Dennd10, DENN domain-containing protein 10 in Mus musculus [Q9D8N2]

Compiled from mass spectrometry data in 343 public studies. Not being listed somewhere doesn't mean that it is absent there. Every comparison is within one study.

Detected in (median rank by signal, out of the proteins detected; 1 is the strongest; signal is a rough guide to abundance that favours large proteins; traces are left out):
cortical GFP-negative cells [no. 1100 of 3900 (2 studies, 340 to 1800)]
nucleus pulposus [no. 1200 of 4300 (1 study)]
cultured microglia [no. 1600 of 7000 (1 study)]
splenic red pulp macrophages [no. 1700 of 6400 (1 study)]
microglia [no. 1600 of 6100 (8 studies, middle half 1400 to 1800)]
tenocytes [no. 1700 of 6200 (1 study)]
midbrain [no. 1600 of 5100 (1 study)]
γδT17 cells [no. 1800 of 6100 (1 study)]
bone marrow-derived macrophages [no. 1800 of 6200 (7 studies, 1200 to 3300)]
peritoneal macrophages [no. 1900 of 6800 (1 study)]
preosteoclasts [no. 1800 of 5600 (1 study)]
Hoxb8-derived macrophages [no. 1700 of 5100 (2 studies, 1200 to 2200)]
naive CD4+ T cells [no. 1600 of 4500 (1 study)]
IMG microglial cells [no. 2300 of 7700 (2 studies, 2100 to 2400)]
B16 cells [no. 1900 of 5600 (1 study)]
spinal cord macrophages [no. 2400 of 8400 (1 study)]
lung fibroblasts [no. 2300 of 7100 (1 study)]
glomeruli [no. 2700 of 9700 (1 study)]
alveolar macrophages [no. 1700 of 4000 (1 study)]
AML12 cells [no. 1800 of 4100 (3 studies, 1700 to 2700)]
liver sinusoidal endothelial cells [no. 2200 of 6500 (1 study)]
macrophages [no. 2000 of 5500 (2 studies, 1300 to 2800)]
spinal cord neural stem cells [no. 2100 of 5400 (1 study)]
adipose tissue [no. 2300 of 6500 (1 study)]
aorta [no. 2000 of 4600 (2 studies, 1900 to 2100)]
gonadal adipose tissue [no. 2500 of 6400 (1 study)]
visceral adipose tissue [no. 2900 of 8700 (1 study)]
gonadal white adipocytes [no. 2700 of 7600 (1 study)]
peritoneal exudate cells [no. 2100 of 4700 (1 study)]
C2C12 cells [no. 2600 of 7200 (1 study)]
subcutaneous adipose tissue [no. 2900 of 8700 (1 study)]
hypothalamus [no. 2600 of 7100 (3 studies, 2000 to 4600)]
blastocyst [no. 2200 of 5100 (2 studies, 2000 to 2400)]
pancreatic islets [no. 2700 of 7200 (4 studies, 2300 to 2900)]
sciatic nerve [no. 2700 of 7000 (3 studies, 1800 to 3200)]
B16-F10 cells [no. 2800 of 7400 (1 study)]
kidney glomerulus [no. 3000 of 8800 (1 study)]
embryo head [no. 2800 of 7400 (1 study)]
spinal cord stem cell cultures [no. 2900 of 7700 (1 study)]
bEnd.3 cells [no. 2400 of 5600 (1 study)]
N9 microglia [no. 2600 of 6300 (1 study)]
bone marrow [no. 2900 of 7600 (2 studies, 2200 to 3600)]
3T3-L1 adipocytes [no. 1800 of 3000 (1 study)]
podocytes [no. 2900 of 7400 (1 study)]
cortical astrocytes [no. 2700 of 6500 (1 study)]
LLC cells [no. 2500 of 5500 (1 study)]
lung neutrophils [no. 2200 of 4200 (1 study)]
colon [no. 2900 of 7500 (5 studies, 2000 to 3600)]
bone marrow-derived dendritic cells [no. 1900 of 3200 (1 study)]
iKras PDAC cells [no. 2400 of 5100 (1 study)]
embryonic fibroblasts [no. 2800 of 6500 (17 studies, middle half 2000 to 3100)]
subcutaneous white adipose tissue [no. 2700 of 6100 (3 studies, 2500 to 2800)]
liver endothelial cells [no. 2200 of 4100 (1 study)]
reprogrammed hepatocytes [no. 2200 of 3800 (1 study)]
ovary [no. 2900 of 6900 (2 studies, 2200 to 3500)]
calvarial osteoblasts [no. 2400 of 4800 (1 study)]
spleen [no. 3100 of 7800 (8 studies, middle half 2400 to 3300)]
kidney [no. 2700 of 5900 (17 studies, middle half 2400 to 3300)]
large intestine [no. 3000 of 7300 (1 study)]
pericytes [no. 2500 of 5000 (1 study)]
granulosa cells [no. 2000 of 3200 (1 study)]
mast cells [no. 2900 of 6600 (1 study)]
skeletal muscle [no. 2800 of 6200 (2 studies, 2100 to 3400)]
spermatocytes [no. 3000 of 7000 (1 study)]
paw skin [no. 3000 of 6900 (2 studies, 2700 to 3300)]
pancreatic cancer organoids [no. 2600 of 5100 (1 study)]
mIMCD3 cells [no. 2700 of 5400 (1 study)]
Neuro-2a cells [no. 3100 of 7200 (2 studies, 2800 to 3400)]
cancer-associated fibroblasts [no. 2700 of 5500 (1 study)]
ML-1 cells [no. 3000 of 7000 (1 study)]
morula [no. 2400 of 4300 (2 studies, 2200 to 2600)]
epididymal white adipose tissue [no. 3000 of 6700 (2 studies, 2800 to 3200)]
pancreas [no. 3200 of 7400 (2 studies, 3200 to 3300)]
NSC-34 cells [no. 3000 of 6300 (1 study)]
hippocampal neurons [no. 3200 of 7300 (2 studies, 2300 to 4200)]
fibroblasts [no. 3000 of 6400 (2 studies)]
leukemia stem cells [no. 3000 of 6100 (2 studies, 2000 to 3900)]
activated B cells [no. 3400 of 7800 (2 studies, 3100 to 3600)]
C2C12 myotubes [no. 2800 of 5400 (2 studies, 1300 to 4300)]
cerebral cortex [no. 3300 of 7100 (4 studies, 3100 to 3600)]
thoracic aorta [no. 3500 of 7900 (1 study)]
lung [no. 3200 of 6800 (10 studies, middle half 3100 to 4100)]
liver [no. 3000 of 5700 (43 studies, middle half 2500 to 3500)]
primary neurons [no. 3800 of 9200 (1 study)]
inhibitory forebrain neurons [no. 2400 of 3800 (1 study)]
immortalized macrophages [no. 2800 of 4900 (1 study)]
dorsal root ganglion [no. 3700 of 8800 (2 studies, 3400 to 4000)]
muscle-tendon junction [no. 2300 of 3400 (1 study)]
retina [no. 3400 of 7300 (3 studies, 3000 to 5300)]
immortalized bone marrow-derived macrophages [no. 2900 of 5400 (2 studies, 2500 to 3400)]
cortex [no. 3300 of 6700 (1 study)]
spinal cord [no. 2900 of 5400 (2 studies, 1700 to 4100)]
NIH-3T3 cells [no. 3300 of 6800 (3 studies, 2400 to 3600)]
bone marrow neutrophils [no. 2600 of 4100 (2 studies, 2500 to 2700)]
CLU177 cells [no. 2600 of 4100 (1 study)]
Hoxb8-derived neutrophils [no. 2500 of 3900 (1 study)]
prefrontal cortex [no. 3200 of 6200 (3 studies, 3100 to 4100)]
peritoneal mast cells [no. 2800 of 4700 (1 study)]
Pfa1 cells [no. 2600 of 4100 (1 study)]
skin fibroblasts [no. 3000 of 5400 (1 study)]
hippocampus [no. 3100 of 5900 (16 studies, middle half 2900 to 3500)]
liver-recruited macrophages [no. 2800 of 4600 (1 study)]
natural killer cells [no. 2800 of 4600 (1 study)]
colon epithelial cells [no. 3400 of 6800 (3 studies, 2800 to 4100)]
small intestine [no. 3200 of 6000 (2 studies, 2900 to 3400)]
soleus muscle [no. 2700 of 4200 (1 study)]
brain endothelial cells [no. 3300 of 6400 (2 studies, 2800 to 3800)]
pluripotent stem cells [no. 3400 of 7000 (1 study)]
kidney tubules [no. 3200 of 6100 (2 studies, 2800 to 3600)]
spermatogonia [no. 3500 of 7300 (1 study)]
tendon [no. 2500 of 3600 (1 study)]
thalamus [no. 3900 of 8800 (1 study)]
B cells [no. 3500 of 6800 (2 studies, 3400 to 3500)]
small cell lung cancer cells [no. 3200 of 5700 (1 study)]
T cells [no. 3600 of 7400 (1 study)]
right ventricle [no. 3000 of 4900 (1 study)]
MutuDC cells [no. 3400 of 6400 (1 study)]
Ba/F3 cells [no. 3200 of 5700 (1 study)]
cardiac outflow tract [no. 3400 of 6200 (1 study)]
RAW264.7 cells [no. 3100 of 5100 (4 studies, 1800 to 3900)]
CD8+ T cells [no. 3500 of 6800 (9 studies, middle half 3300 to 3800)]
astrocytes [no. 3600 of 6800 (2 studies, 2600 to 4500)]
testis [no. 4000 of 8400 (3 studies, 3900 to 4800)]
embryonic stem cells [no. 3200 of 5400 (12 studies, middle half 2800 to 3500)]
cortical neurons [no. 3300 of 5800 (6 studies, 2000 to 5400)]
forebrain excitatory neurons [no. 3000 of 4700 (1 study)]
striatum [no. 3600 of 6700 (4 studies, 1700 to 4700)]
hematopoietic progenitor cells [no. 3600 of 6600 (1 study)]
cerebellum [no. 3500 of 6500 (4 studies, 3300 to 3700)]
heart [no. 3100 of 4900 (5 studies, 2500 to 4700)]
muscle stem cells [no. 3400 of 5900 (2 studies, 2900 to 3800)]
brain [no. 3400 of 6000 (23 studies, middle half 2600 to 3800)]
naive CD8+ T cells [no. 2900 of 4300 (1 study)]
cortical cultures (Mus musculus with Human alphaherpesvirus 1) [no. 2900 of 4100 (1 study)]
corpus callosum [no. 3200 of 5100 (2 studies, 2600 to 3800)]
round spermatids [no. 3500 of 6100 (2 studies, 3500 to 3600)]
BMA3.1A7 cells [no. 3400 of 5500 (1 study)]
stomach [no. 4000 of 7700 (2 studies, 2700 to 5200)]
marginal zone B cells [no. 3200 of 4900 (1 study)]
splenic marginal zone B cells [no. 3200 of 4900 (1 study)]
activated splenocytes [no. 3200 of 5000 (1 study)]
calvaria [no. 3100 of 4600 (1 study)]
thymus [no. 4100 of 7900 (2 studies, 4000 to 4100)]
BV-2 cells [no. 3600 of 6200 (3 studies, 2000 to 3900)]
left ventricle [no. 3300 of 5100 (2 studies, 3000 to 3500)]
distal colon [no. 3600 of 6000 (1 study)]
blood progenitor cells [no. 4200 of 8300 (1 study)]
gastruloids [no. 3500 of 5500 (1 study)]
nucleus accumbens [no. 3400 of 5400 (1 study)]
MEF cells [no. 3300 of 5100 (1 study)]
jejunum [no. 4100 of 7600 (2 studies, 3100 to 5000)]
CD4+ T cells [no. 4000 of 7100 (5 studies, 3600 to 4300)]
spleen B cells [no. 3600 of 5900 (2 studies, 3400 to 3900)]
AML cells [no. 3600 of 5600 (1 study)]
brown adipose tissue [no. 3700 of 6000 (5 studies, 3000 to 4000)]
lung tumor [no. 3600 of 5500 (1 study)]
Th2 cells [no. 4100 of 7200 (1 study)]
glomerulus [no. 4100 of 7200 (2 studies, 2800 to 5400)]
hepatoma cells [no. 4600 of 8600 (1 study)]
neocortex [no. 3500 of 5100 (1 study)]
heart left ventricle [no. 3500 of 5000 (1 study)]
cytotoxic T cells [no. 4000 of 6600 (1 study)]
pancreatic cancer cells [no. 4200 of 7100 (1 study)]
J774A.1 cells [no. 3800 of 5900 (1 study)]
diaphragm [no. 3900 of 6100 (1 study)]
blood myeloid cells [no. 3900 of 6000 (1 study)]
ileum [no. 3900 of 6100 (1 study)]
lymph node T cells [no. 4200 of 7000 (1 study)]
forebrain [no. 4400 of 7600 (1 study)]
LM3 cells [no. 3900 of 5800 (1 study)]
Hepa 1-6 cells [no. 4500 of 7800 (1 study)]
proximal colon [no. 4000 of 5900 (1 study)]
embryo [no. 3900 of 5700 (1 study)]
hepatocytes [no. 4500 of 7100 (2 studies, 4400 to 4600)]
anterior presomitic mesoderm [no. 4800 of 7500 (1 study)]
intestinal epithelial cells [no. 4800 of 7300 (1 study)]
MIN6 cells [no. 5500 of 8300 (1 study)]
somites [no. 5200 of 7500 (1 study)]
mammary xenograft tumor (Homo sapiens with Mus musculus) [no. 5600 of 8100 (1 study)]

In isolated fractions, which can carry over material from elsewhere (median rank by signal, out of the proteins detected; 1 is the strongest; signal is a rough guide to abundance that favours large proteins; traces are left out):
brain microvessels, microvascular fragments [no. 1900 of 9100 (1 study)]
C2C12 cells, cytoplasm [no. 2100 of 6900 (1 study)]

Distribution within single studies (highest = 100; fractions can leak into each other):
blastocyst 100, 8-cell embryo 86, morula 54, MII oocytes 43
cultured microglia 100, BV-2 cells 54, microglia 40
brain 100, small intestine 80, spleen 78, kidney 70, down to skeletal muscle 20
dorsal spinal cord 100, paw skin 83, dorsal root ganglion 82, sciatic nerve 20
fractions of neural stem cells: cytosol 100, whole 68, nucleus 21

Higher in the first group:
Ybx1 shRNA knockdown vs non-targeting shRNA [mouse Ba/F3 pro-B cells expressing JAK2 V617F]: 1.5× (n=4)
blastocyst vs full-grown oocyte [blastocysts from C57BL/6J female x PWK/PhJ male mice, cultured in vitro from 8-cell embryos vs full-grown oocytes of C57BL/6J female mice]: quantified only in Blastocyst (n=2)
medium from Atg7 knockout adipocytes vs medium from wild type adipocytes, both on high-fat diet [medium conditioned for 24 h by gonadal white adipose tissue adipocytes from high-fat-diet-fed mice]: 1.9× (n=4)
day 4 neutrophils vs day 0 progenitors, control cells [neutrophils differentiated from mouse Hoxb8 cells for 4 days vs mouse Hoxb8 cell-derived progenitors, before differentiation]: 1.8× (n=3)
liver-specific Lonp1 knockout vs wild type [liver of mice]: 1.8× (n=3)
hepatocyte-specific Atg7 knockout vs control [cytoplasmic fraction of livers from 3-month-old C57BL/6 mice]: 1.6×

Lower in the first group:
CD3/CD28 stimulation for 48 h vs not stimulated, Foxk1 knockout [CD8+ T cells from wild-type mice]: 2.6× (n=4)
wild-type C. rodentium-attached cells (6 dpi) vs uninfected [EpCAM+ colonic epithelial cells sorted from distal colon of C57BL/6 mice]: 1.8× (n=3)
CRM12 C. rodentium-attached cells (6 dpi) vs uninfected [EpCAM+ colonic epithelial cells sorted from distal colon of C57BL/6 mice]: 1.8× (n=3)
48 h of epiblast-like cell induction vs untreated [mouse embryonic stem cells (E14TG2a) differentiated towards epiblast-like cells]: 1.7× (n=4)
epiblast-like stem cells (72 h) vs 2iL ground state [mouse E14Tg2a embryonic stem cells]: 2.1× (n=3)
2iL to serum/LIF for 3 days vs 2iL [mouse E14Tg2a embryonic stem cells]: 1.7× (n=3)
epiblast-like cells (48 h differentiation) vs naive embryonic stem cells, both wild type [epiblast-like cells differentiated for 48 h from mouse J1 embryonic stem cells vs naive mouse J1 embryonic stem cells cultured in 2i/LIF]: 1.8× (n=3)
48 h vs 0 h [mouse embryonic stem cell-derived gastruloids]: 1.6× (n=3)
wild-type Citrobacter rodentium infection vs uninfected [intestinal epithelial cells isolated from the colon of mice]: 1.3× (n=2)
postnatal day 5 vs day 2 [oocytes isolated from mouse ovaries]: 1.6× (n=6)

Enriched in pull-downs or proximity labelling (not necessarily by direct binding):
10 µM sterculic acid vs vehicle, no LPS [streptavidin pull-downs of biotin-tetrazine clicked proteins from mouse DC2.4 dendritic cells]: 2.3× (n=3)

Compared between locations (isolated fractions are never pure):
MoVes vs large EVs [extracellular vesicles from mouse 4T1 breast cancer cells]: 7.4× lower (n=3)
GFP-positive interneurons vs GFP-negative cells, both from sham mice [Mus musculus]: 4.6× lower (n=6)
GFP-positive interneurons vs GFP-negative cells, both sham [Mus musculus]: 4× lower (n=6)
lung vs liver, ZT7 [Mus musculus nuclear extract]: 1.7× lower (n=3)
nucleus vs whole cell input [mouse neural stem cells]: 3.3× lower (n=4)
nucleus vs cytosol [mouse neural stem cells]: 5× lower (n=4)